## AGAP011777 – Small ribosomal subunit protein uS2, Anopheles gambiae

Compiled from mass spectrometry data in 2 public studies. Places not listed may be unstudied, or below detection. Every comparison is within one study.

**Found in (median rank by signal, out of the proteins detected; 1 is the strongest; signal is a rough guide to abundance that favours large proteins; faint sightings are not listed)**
Ag55 cells (Anopheles gambiae with Autographa californica multiple nucleopolyhedrovirus); rank 45 of 1300 (1 study)
salivary gland (Anopheles gambiae with Plasmodium berghei); rank 110 of 3000 (1 study)
salivary gland; rank 110 of 2600 (1 study)